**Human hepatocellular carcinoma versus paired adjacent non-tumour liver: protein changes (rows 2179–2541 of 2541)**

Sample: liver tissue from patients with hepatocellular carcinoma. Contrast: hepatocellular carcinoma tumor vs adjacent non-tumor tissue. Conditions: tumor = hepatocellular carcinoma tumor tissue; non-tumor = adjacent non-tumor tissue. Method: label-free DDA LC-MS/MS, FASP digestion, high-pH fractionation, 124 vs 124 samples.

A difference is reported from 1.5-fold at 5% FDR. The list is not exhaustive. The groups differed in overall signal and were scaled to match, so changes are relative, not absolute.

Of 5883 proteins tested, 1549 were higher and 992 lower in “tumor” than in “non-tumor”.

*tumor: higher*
Serine/threonine-protein kinase 3 (STK3)	1.8x
Stromal membrane-associated protein 1 (SMAP1)	1.8x
Interferon regulatory factor 3 (IRF3)	1.8x
General transcription factor IIH subunit 3 (GTF2H3)	1.8x
Synaptophysin-like protein 1 (SYPL1)	1.8x
Thymidylate kinase (DTYMK)	1.8x
Biogenesis of lysosome-related organelles complex 1 subunit 3 (BLOC1S3)	1.8x
RNA polymerase II subunit A C-terminal domain phosphatase (CTDP1)	1.8x
Inositol hexakisphosphate and diphosphoinositol-pentakisphosphate kinase 2 (PPIP5K2)	1.8x
Translation machinery-associated protein 16 (TMA16)	1.8x
Valine--tRNA ligase (VARS1)	1.8x
Low-density lipoprotein receptor (LDLR)	1.7x
Protein Z-dependent protease inhibitor (SERPINA10)	1.7x
Two pore channel protein 1 (TPCN1)	1.7x
Phosphatidylinositol 3-kinase catalytic subunit type 3 (PIK3C3)	1.7x
Nucleolar complex protein 3 homolog (NOC3L)	1.7x
Splicing factor U2AF 65 kDa subunit (U2AF2)	1.7x
Occludin (OCLN)	1.7x
sn-1-specific diacylglycerol lipase ABHD11 (ABHD11)	1.7x
Uveal autoantigen with coiled-coil domains and ankyrin repeats (UACA)	1.7x
Hsp70-binding protein 1 (HSPBP1)	1.7x
Nuclear receptor-binding protein 2 (NRBP2)	1.7x
WASH complex subunit 4 (WASHC4)	1.7x
Zinc finger RNA-binding protein (ZFR)	1.7x
Alpha-1,3-mannosyl-glycoprotein 2-beta-N-acetylglucosaminyltransferase (MGAT1)	1.7x
Procollagen galactosyltransferase 1 (COLGALT1)	1.7x
Inositol monophosphatase 1 (IMPA1)	1.7x
Protein NDRG1 (NDRG1)	1.7x
Cleavage and polyadenylation specificity factor subunit 5 (NUDT21)	1.7x
ATP-binding cassette sub-family F member 3 (ABCF3)	1.7x
Single-stranded DNA-binding protein, mitochondrial (SSBP1)	1.7x
Rho guanine nucleotide exchange factor 1 (ARHGEF1)	1.7x
Sphingolipid delta(4)-desaturase DES1 (DEGS1)	1.7x
Ataxin-2 (ATXN2)	1.7x
Inactive hydroxysteroid dehydrogenase-like protein 1 (HSDL1)	1.7x
General transcription factor II-I (GTF2I)	1.7x
Cullin-4B (CUL4B)	1.7x
Cytosolic endo-beta-N-acetylglucosaminidase (ENGASE)	1.7x
Glycosyltransferase 8 domain-containing protein 1 (GLT8D1)	1.7x
Bcl-2-associated transcription factor 1 (BCLAF1)	1.7x
Transducin beta-like protein 3 (TBL3)	1.7x
Mitotic checkpoint protein BUB3 (BUB3)	1.7x
Protein KRI1 homolog (KRI1)	1.7x
Delta(14)-sterol reductase LBR (LBR)	1.7x
Ubiquitin-like protein 4A (UBL4A)	1.7x
Small ribosomal subunit protein mS26 (MRPS26)	1.7x
Small ribosomal subunit protein uS11m (MRPS11)	1.7x
Striatin (STRN)	1.7x
Splicing factor 3B subunit 5 (SF3B5)	1.7x
Protein FAM98B (FAM98B)	1.7x
Calcyclin-binding protein (CACYBP)	1.7x
Adenylosuccinate synthetase isozyme 2 (ADSS2)	1.7x
Pre-mRNA-processing factor 19 (PRPF19)	1.7x
U1 small nuclear ribonucleoprotein C (SNRPC)	1.7x
Arfaptin-1 (ARFIP1)	1.7x
Huntingtin (HTT)	1.7x
DNA excision repair protein ERCC-1 (ERCC1)	1.7x
Basement membrane-specific heparan sulfate proteoglycan core protein (HSPG2)	1.7x
Immunity-related GTPase family Q protein (IRGQ)	1.7x
Multifunctional methyltransferase subunit TRM112-like protein (TRMT112)	1.7x
Anaphase-promoting complex subunit 5 (ANAPC5)	1.7x
Density-regulated protein (DENR)	1.7x
Exocyst complex component 2 (EXOC2)	1.7x
Integrin alpha-2 (ITGA2)	1.7x
Transmembrane protein 176B (TMEM176B)	1.7x
ER lumen protein-retaining receptor 1 (KDELR1)	1.7x
Prothymosin alpha (PTMA)	1.7x
Apoptotic protease-activating factor 1 (APAF1)	1.7x
Hepatocyte nuclear factor 1-alpha (HNF1A)	1.7x
Serine/threonine-protein phosphatase 6 regulatory subunit 3 (PPP6R3)	1.7x
Ubiquitin recognition factor in ER-associated degradation protein 1 (UFD1)	1.7x
Polyadenylate-binding protein-interacting protein 2 (PAIP2)	1.7x
High mobility group protein B2 (HMGB2)	1.7x
Torsin-1A-interacting protein 1 (TOR1AIP1)	1.7x
RNA polymerase II subunit A C-terminal domain phosphatase SSU72 (SSU72)	1.7x
Zinc fingers and homeoboxes protein 1 (ZHX1)	1.7x
Protein capicua homolog (CIC)	1.7x
Testis-expressed protein 10 (TEX10)	1.7x
Protein transport protein Sec16A (SEC16A)	1.7x
Dymeclin (DYM)	1.7x
WD40 repeat-containing protein SMU1 (SMU1)	1.7x
Cell division cycle protein 16 homolog (CDC16)	1.7x
Probable E3 ubiquitin-protein ligase HERC4 (HERC4)	1.7x
N(6)-adenosine-methyltransferase non-catalytic subunit METTL14 (METTL14)	1.7x
Serine/threonine-protein kinase 38 (STK38)	1.7x
ATP-dependent RNA helicase DDX3Y (DDX3Y)	1.7x
Large ribosomal subunit protein mL42 (MRPL42)	1.7x
Methyl-CpG-binding domain protein 2 (MBD2)	1.7x
Splicing factor 3A subunit 1 (SF3A1)	1.7x
Protein HGH1 homolog (HGH1)	1.7x
Receptor-type tyrosine-protein phosphatase alpha (PTPRA)	1.7x
Proteolipid protein 2 (PLP2)	1.7x
Protein FAM98A (FAM98A)	1.7x
Prefoldin subunit 2 (PFDN2)	1.7x
Protein FAM114A2 (FAM114A2)	1.7x
mRNA (2'-O-methyladenosine-N(6)-)-methyltransferase (PCIF1)	1.7x
RNA ligase 1 (RLIG1)	1.7x
Calmodulin-regulated spectrin-associated protein 3 (CAMSAP3)	1.7x
GTP-binding protein 1 (GTPBP1)	1.7x
Glycine--tRNA ligase (GARS1)	1.7x
Zinc finger CCCH domain-containing protein 18 (ZC3H18)	1.7x
DCC-interacting protein 13-beta (APPL2)	1.7x
RNA-binding protein 14 (RBM14)	1.7x
Protein YIPF3 (YIPF3)	1.7x
Nucleosome assembly protein 1-like 4 (NAP1L4)	1.7x
General transcription and DNA repair factor IIH helicase subunit XPD (ERCC2)	1.7x
RNA-binding motif protein, X chromosome (RBMX)	1.7x
WD repeat-containing protein 91 (WDR91)	1.7x
Protein phosphatase 1 regulatory subunit 14B (PPP1R14B)	1.7x
Probable arginine--tRNA ligase, mitochondrial (RARS2)	1.7x
Protein Dr1 (DR1)	1.7x
Nuclear pore complex protein Nup50 (NUP50)	1.7x
Cytoplasmic dynein 1 light intermediate chain 1 (DYNC1LI1)	1.7x
Ubiquitin thioesterase otulin (OTULIN)	1.7x
Microfibrillar-associated protein 1 (MFAP1)	1.7x
Beclin-1 (BECN1)	1.7x
Tripartite motif-containing protein 26 (TRIM26)	1.7x
NF-X1-type zinc finger protein NFXL1 (NFXL1)	1.7x
X-ray repair cross-complementing protein 5 (XRCC5)	1.7x
Serine/arginine-rich splicing factor 7 (SRSF7)	1.7x
PIH1 domain-containing protein 1 (PIH1D1)	1.7x
Telomeric repeat-binding factor 2 (TERF2)	1.7x
U2 small nuclear ribonucleoprotein A' (SNRPA1)	1.7x
Plexin-D1 (PLXND1)	1.7x
Biogenesis of lysosome-related organelles complex 1 subunit 4 (BLOC1S4)	1.7x
Ubiquitin-conjugating enzyme E2 Z (UBE2Z)	1.7x
Cerebral cavernous malformations 2 protein (CCM2)	1.7x
rRNA 2'-O-methyltransferase fibrillarin (FBL)	1.7x
ELAV-like protein 1 (ELAVL1)	1.7x
Serine/threonine-protein kinase WNK1 (WNK1)	1.7x
U2 small nuclear ribonucleoprotein B'' (SNRPB2)	1.7x
Protein CDV3 homolog (CDV3)	1.7x
Nucleobindin-2 (NUCB2)	1.7x
DNA-directed RNA polymerases I, II, and III subunit RPABC1 (POLR2E)	1.7x
Chitobiosyldiphosphodolichol beta-mannosyltransferase (ALG1)	1.7x
Signal transducing adapter molecule 1 (STAM)	1.7x
Chromobox protein homolog 3 (CBX3)	1.7x
Protein OS-9 (OS9)	1.7x
Zyxin (ZYX)	1.7x
Alpha-taxilin (TXLNA)	1.7x
mRNA export factor RAE1 (RAE1)	1.7x
DNA-directed RNA polymerases I, II, and III subunit RPABC3 (POLR2H)	1.7x
Calponin-3 (CNN3)	1.7x
Guanine nucleotide-binding protein-like 1 (GNL1)	1.7x
STAM-binding protein (STAMBP)	1.7x
MAP kinase-activated protein kinase 3 (MAPKAPK3)	1.7x
Phosphatidylinositol 4-kinase type 2-alpha (PI4K2A)	1.7x
Eukaryotic translation initiation factor 4E type 2 (EIF4E2)	1.7x
ATP-binding cassette sub-family F member 1 (ABCF1)	1.7x
Activating signal cointegrator 1 complex subunit 2 (ASCC2)	1.7x
Testis-expressed protein 264 (TEX264)	1.7x
Phosphatidylinositol-3,5-bisphosphate 3-phosphatase MTMR14 (MTMR14)	1.7x
Type-1 angiotensin II receptor-associated protein (AGTRAP)	1.7x
Pre-mRNA-splicing factor ATP-dependent RNA helicase PRP16 (DHX38)	1.7x
Peptidyl-prolyl cis-trans isomerase D (PPID)	1.7x
Activator of 90 kDa heat shock protein ATPase homolog 1 (AHSA1)	1.7x
E3 ubiquitin-protein ligase RNF31 (RNF31)	1.7x
Cytoskeleton-associated protein 4 (CKAP4)	1.7x
CCR4-NOT transcription complex subunit 11 (CNOT11)	1.7x
Protein HTATIP2 (HTATIP2)	1.7x
TBC1 domain family member 23 (TBC1D23)	1.7x
Transmembrane 9 superfamily member 2 (TM9SF2)	1.7x
Bridge-like lipid transfer protein family member 3B (BLTP3B)	1.7x
Synaptopodin (SYNPO)	1.7x
FYVE and coiled-coil domain-containing protein 1 (FYCO1)	1.7x
CYFIP-related Rac1 interactor B (CYRIB)	1.6x
Transformer-2 protein homolog alpha (TRA2A)	1.6x
Zinc finger protein 22 (ZNF22)	1.6x
Heterogeneous nuclear ribonucleoprotein U (HNRNPU)	1.6x
Ribonuclease H2 subunit A (RNASEH2A)	1.6x
28 kDa heat- and acid-stable phosphoprotein (PDAP1)	1.6x
PEST proteolytic signal-containing nuclear protein (PCNP)	1.6x
Spermatid perinuclear RNA-binding protein (STRBP)	1.6x
Protein mago nashi homolog (MAGOH)	1.6x
Peroxisomal membrane protein 4 (PXMP4)	1.6x
Galectin-8 (LGALS8)	1.6x
SH3 domain-containing kinase-binding protein 1 (SH3KBP1)	1.6x
Cation-independent mannose-6-phosphate receptor (IGF2R)	1.6x
Protein argonaute-2 (AGO2)	1.6x
Heterogeneous nuclear ribonucleoprotein H2 (HNRNPH2)	1.6x
Obg-like ATPase 1 (OLA1)	1.6x
Small nuclear ribonucleoprotein-associated proteins B and B' (SNRPB)	1.6x
Prostacyclin synthase (PTGIS)	1.6x
Centromere/kinetochore protein zw10 homolog (ZW10)	1.6x
Microtubule-associated protein 4 (MAP4)	1.6x
ADP-ribosylation factor-binding protein GGA3 (GGA3)	1.6x
Putative heat shock protein HSP 90-beta 4 (HSP90AB4P)	1.6x
Huntingtin-interacting protein 1 (HIP1)	1.6x
Small ribosomal subunit protein bS6m (MRPS6)	1.6x
Choline-phosphate cytidylyltransferase A (PCYT1A)	1.6x
Golgi apparatus protein 1 (GLG1)	1.6x
Large ribosomal subunit protein eL42 (RPL36A)	1.6x
Threonine--tRNA ligase, mitochondrial (TARS2)	1.6x
Large ribosomal subunit protein eL24 (RPL24)	1.6x
FH1/FH2 domain-containing protein 1 (FHOD1)	1.6x
Desmoplakin (DSP)	1.6x
eIF5-mimic protein 2 (BZW1)	1.6x
PHD finger-like domain-containing protein 5A (PHF5A)	1.6x
Mitogen-activated protein kinase 3 (MAPK3)	1.6x
DnaJ homolog subfamily C member 21 (DNAJC21)	1.6x
NEDD8-activating enzyme E1 regulatory subunit (NAE1)	1.6x
Survival of motor neuron-related-splicing factor 30 (SMNDC1)	1.6x
Lamina-associated polypeptide 2, isoform alpha (TMPO)	1.6x
CD151 antigen (CD151)	1.6x
Jupiter microtubule associated homolog 1 (JPT1)	1.6x
Polyadenylate-binding protein 4 (PABPC4)	1.6x
Serine/threonine-protein kinase MARK2 (MARK2)	1.6x
Laminin subunit beta-2 (LAMB2)	1.6x
Casein kinase II subunit beta (CSNK2B)	1.6x
Translation initiation factor IF-2, mitochondrial (MTIF2)	1.6x
Small nuclear ribonucleoprotein E (SNRPE)	1.6x
Endophilin-B1 (SH3GLB1)	1.6x
Plasma membrane calcium-transporting ATPase 4 (ATP2B4)	1.6x
Glycogen synthase kinase-3 beta (GSK3B)	1.6x
N-alpha-acetyltransferase 35, NatC auxiliary subunit (NAA35)	1.6x
Tetratricopeptide repeat protein 1 (TTC1)	1.6x
Heterogeneous nuclear ribonucleoprotein A1 (HNRNPA1)	1.6x
Mitogen-activated protein kinase kinase kinase 20 (MAP3K20)	1.6x
General transcription factor 3C polypeptide 4 (GTF3C4)	1.6x
Serine/threonine-protein kinase mTOR (MTOR)	1.6x
Zinc finger protein 428 (ZNF428)	1.6x
ER membrane protein complex subunit 3 (EMC3)	1.6x
Large ribosomal subunit protein bL28m (MRPL28)	1.6x
Exosome complex component RRP42 (EXOSC7)	1.6x
Developmentally-regulated GTP-binding protein 2 (DRG2)	1.6x
Protein S100-A13 (S100A13)	1.6x
Protein canopy homolog 4 (CNPY4)	1.6x
Antigen peptide transporter 1 (TAP1)	1.6x
Heterogeneous nuclear ribonucleoprotein A/B (HNRNPAB)	1.6x
E3 ubiquitin-protein ligase HUWE1 (HUWE1)	1.6x
Exportin-1 (XPO1)	1.6x
Fructose-2,6-bisphosphatase TIGAR (TIGAR)	1.6x
Tight junction protein 1 (TJP1)	1.6x
DNA methyltransferase 1-associated protein 1 (DMAP1)	1.6x
Histone PARylation factor 1 (HPF1)	1.6x
Insulin-degrading enzyme (IDE)	1.6x
Large ribosomal subunit protein mL39 (MRPL39)	1.6x
Eukaryotic peptide chain release factor subunit 1 (ETF1)	1.6x
ARF GTPase-activating protein GIT1 (GIT1)	1.6x
Ubiquitin-fold modifier-conjugating enzyme 1 (UFC1)	1.6x
Probable ATP-dependent RNA helicase DDX49 (DDX49)	1.6x
Acyl-CoA:lysophosphatidylglycerol acyltransferase 1 (LPGAT1)	1.6x
Rho-related GTP-binding protein RhoG (RHOG)	1.6x
Serine/threonine-protein phosphatase 2A 56 kDa regulatory subunit delta isoform (PPP2R5D)	1.6x
Lysosomal protective protein (CTSA)	1.6x
Putative WAS protein family homolog 3 (WASH3P/WASH2P/WASHC1)	1.6x
Interleukin enhancer-binding factor 3 (ILF3)	1.6x
Protein spinster homolog 1 (SPNS1)	1.6x
Transcription initiation factor TFIID subunit 10 (TAF10)	1.6x
Lupus La protein (SSB)	1.6x
Mitochondrial import receptor subunit TOM22 homolog (TOMM22)	1.6x
BUB3-interacting and GLEBS motif-containing protein ZNF207 (ZNF207)	1.6x
Heterogeneous nuclear ribonucleoprotein D-like (HNRNPDL)	1.6x
Sorcin (SRI)	1.6x
Serine/threonine-protein phosphatase 6 regulatory ankyrin repeat subunit B (ANKRD44)	1.6x
Ubiquitin carboxyl-terminal hydrolase 14 (USP14)	1.6x
Zinc finger CCCH domain-containing protein 15 (ZC3H15)	1.6x
Isoleucine--tRNA ligase, cytoplasmic (IARS1)	1.6x
Sorting nexin-8 (SNX8)	1.6x
WASH complex subunit 2A (WASHC2A)	1.6x
Protein scribble homolog (SCRIB)	1.6x
NEDD8-conjugating enzyme Ubc12 (UBE2M)	1.6x
U1 small nuclear ribonucleoprotein 70 kDa (SNRNP70)	1.6x
Eukaryotic initiation factor 4A-III (EIF4A3)	1.6x
Upstream-binding protein 1 (UBP1)	1.6x
Solute carrier family 35 member E1 (SLC35E1)	1.6x
Replication protein A 32 kDa subunit (RPA2)	1.6x
DnaJ homolog subfamily C member 13 (DNAJC13)	1.6x
SPATS2-like protein (SPATS2L)	1.6x
Protein phosphatase 1 regulatory subunit 12A (PPP1R12A)	1.6x
Ran-binding protein 3 (RANBP3)	1.6x
ATP-dependent RNA helicase DHX15 (DHX15)	1.6x
Arf-GAP with Rho-GAP domain, ANK repeat and PH domain-containing protein 1 (ARAP1)	1.6x
Ubiquitin-like modifier-activating enzyme ATG7 (ATG7)	1.6x
Intermembrane lipid transfer protein VPS13C (VPS13C)	1.6x
DnaJ homolog subfamily C member 17 (DNAJC17)	1.6x
MOB-like protein phocein (MOB4)	1.6x
Protein transport protein Sec16B (SEC16B)	1.6x
CCA tRNA nucleotidyltransferase 1, mitochondrial (TRNT1)	1.6x
Elongation factor 1-delta (EEF1D)	1.6x
Transmembrane protein 41B (TMEM41B)	1.6x
Cell death regulator Aven (AVEN)	1.6x
Mitochondrial ribonuclease P catalytic subunit (PRORP)	1.6x
Apoptotic chromatin condensation inducer in the nucleus (ACIN1)	1.6x
Sphingomyelin phosphodiesterase 4 (SMPD4)	1.6x
Proteasome assembly chaperone 2 (PSMG2)	1.6x
Phenylalanine--tRNA ligase alpha subunit (FARSA)	1.6x
Rho guanine nucleotide exchange factor 7 (ARHGEF7)	1.6x
Presequence protease, mitochondrial (PITRM1)	1.6x
Protein pelota homolog (PELO)	1.6x
Nucleolar protein 56 (NOP56)	1.6x
HCLS1-associated protein X-1 (HAX1)	1.6x
Rho GTPase-activating protein 17 (ARHGAP17)	1.6x
Exocyst complex component 5 (EXOC5)	1.6x
X-ray repair cross-complementing protein 6 (XRCC6)	1.6x
Transportin-1 (TNPO1)	1.6x
Septin-9 (SEPTIN9)	1.6x
Far upstream element-binding protein 1 (FUBP1)	1.6x
Secretory carrier-associated membrane protein 1 (SCAMP1)	1.6x
KH domain-containing, RNA-binding, signal transduction-associated protein 1 (KHDRBS1)	1.6x
Alpha- and gamma-adaptin-binding protein p34 (AAGAB)	1.6x
Heat shock protein beta-1 (HSPB1)	1.6x
Calcitonin gene-related peptide type 1 receptor (CALCRL)	1.6x
Fatty acid CoA ligase Acsl3 (ACSL3)	1.5x
Sorting nexin-4 (SNX4)	1.5x
Tumor protein D52 (TPD52)	1.5x
ATP-binding cassette sub-family C member 3 (ABCC3)	1.5x
Exopolyphosphatase PRUNE1 (PRUNE1)	1.5x
Proteasome adapter and scaffold protein ECM29 (ECPAS)	1.5x
Transcriptional repressor CTCF (CTCF)	1.5x
EARP and GARP complex-interacting protein 1 (EIPR1)	1.5x
Transgelin-2 (TAGLN2)	1.5x
Alpha-1-antichymotrypsin (SERPINA3)	1.5x
Transcriptional repressor protein YY1 (YY1)	1.5x
Peptidyl-prolyl cis-trans isomerase FKBP5 (FKBP5)	1.5x
E3 ubiquitin-protein ligase synoviolin (SYVN1)	1.5x
Regulator of nonsense transcripts 1 (UPF1)	1.5x
Utrophin (UTRN)	1.5x
BRI3-binding protein (BRI3BP)	1.5x
Nuclear factor of activated T-cells, cytoplasmic 2 (NFATC2)	1.5x
Protein YIPF1 (YIPF1)	1.5x
Endophilin-B2 (SH3GLB2)	1.5x
RNA-binding protein with serine-rich domain 1 (RNPS1)	1.5x
Serine/threonine-protein phosphatase 6 regulatory ankyrin repeat subunit A (ANKRD28)	1.5x
SAP domain-containing ribonucleoprotein (SARNP)	1.5x
Uracil-DNA glycosylase (UNG)	1.5x
Regulator of microtubule dynamics protein 1 (RMDN1)	1.5x
Casein kinase II subunit alpha' (CSNK2A2)	1.5x
Steroid receptor RNA activator 1 (SRA1)	1.5x
Serine/arginine-rich splicing factor 6 (SRSF6)	1.5x
TIP41-like protein (TIPRL)	1.5x
Splicing regulatory glutamine/lysine-rich protein 1 (SREK1)	1.5x
Small nuclear ribonucleoprotein Sm D3 (SNRPD3)	1.5x
Prolyl 4-hydroxylase subunit alpha-1 (P4HA1)	1.5x
Myosin-14 (MYH14)	1.5x
Tetratricopeptide repeat protein 9C (TTC9C)	1.5x
Rho-associated protein kinase 2 (ROCK2)	1.5x
Heterogeneous nuclear ribonucleoprotein H (HNRNPH1)	1.5x
Collagen alpha-1(XVIII) chain (COL18A1)	1.5x
Protein Hook homolog 3 (HOOK3)	1.5x
tRNA N6-adenosine threonylcarbamoyltransferase, mitochondrial (OSGEPL1)	1.5x
ATP-dependent RNA helicase A (DHX9)	1.5x
Tumor protein D54 (TPD52L2)	1.5x
RNA-binding protein EWS (EWSR1)	1.5x
E3 ubiquitin-protein ligase RNF181 (RNF181)	1.5x
Synaptobrevin homolog YKT6 (YKT6)	1.5x
Calpain-2 catalytic subunit (CAPN2)	1.5x
NEDD4-like E3 ubiquitin-protein ligase WWP1 (WWP1)	1.5x
LIM domain-containing protein 1 (LIMD1)	1.5x
Heterogeneous nuclear ribonucleoprotein R (HNRNPR)	1.5x
Small nuclear ribonucleoprotein Sm D2 (SNRPD2)	1.5x
Calumenin (CALU)	1.5x
Hepatocyte growth factor-regulated tyrosine kinase substrate (HGS)	1.5x
Vitamin K-dependent protein C (PROC)	1.5x
E3 ubiquitin-protein ligase ARIH1 (ARIH1)	1.5x
Mitochondrial proton/calcium exchanger protein (LETM1)	1.5x
Unconventional myosin-Ie (MYO1E)	1.5x
DEP domain-containing mTOR-interacting protein (DEPTOR)	1.5x
UBX domain-containing protein 1 (UBXN1)	1.5x
E3 ubiquitin-protein ligase ZFP91 (ZFP91)	1.5x
DAZ-associated protein 1 (DAZAP1)	1.5x
G-rich sequence factor 1 (GRSF1)	1.5x
p53 and DNA damage-regulated protein 1 (PDRG1)	1.5x